Sus scrofa Acyl-CoA thioesterase 6 (ACOT6)

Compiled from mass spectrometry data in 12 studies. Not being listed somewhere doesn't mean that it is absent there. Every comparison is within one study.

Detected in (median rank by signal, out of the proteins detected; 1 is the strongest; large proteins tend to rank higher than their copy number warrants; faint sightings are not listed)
- caudate nucleus	#510 of 5100 (1 study)
- pancreatic ductal organoids	#1100 of 8300 (1 study)
- liver	#1100 of 3700 (2 studies, 1100 to 1200)
- granulosa cells	#1400 of 4300 (1 study)
- pancreas	#1900 of 6500 (2 studies, 560 to 3300)
- anterior pituitary cells	#2100 of 6400 (1 study)
- fermented sausage (Sus scrofa with Lactococcus lactis)	#1200 of 1900 (1 study)
- kidney	#1800 of 3300 (1 study)
- longissimus dorsi muscle	#2900 of 5100 (1 study)

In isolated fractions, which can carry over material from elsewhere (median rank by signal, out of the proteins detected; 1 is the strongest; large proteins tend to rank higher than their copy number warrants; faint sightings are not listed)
- liver, cytosol	#200 of 1300 (1 study)